# I79_015367, Cytochrome c1, heme protein, mitochondrial, Cricetulus griseus

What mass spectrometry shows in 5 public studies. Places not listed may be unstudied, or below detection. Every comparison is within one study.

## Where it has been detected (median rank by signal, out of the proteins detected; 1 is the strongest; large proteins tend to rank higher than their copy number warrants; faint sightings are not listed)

• CHO-K1GS cells | #710 of 4700 (1 study)
• CHO-K1 cells | #1100 of 3700 (4 studies, 360 to 1500)

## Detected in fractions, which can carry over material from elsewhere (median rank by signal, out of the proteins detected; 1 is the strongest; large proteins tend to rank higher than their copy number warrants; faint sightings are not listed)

• CHO cells, subcellular fractions pooled | #930 of 4600 (1 study)

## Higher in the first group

• non-antibody-producing CHO-K1GS cells grown in shake-flask culture | stationary phase (168 h) vs exponential growth phase (96 h) | 1.5-fold (n=4)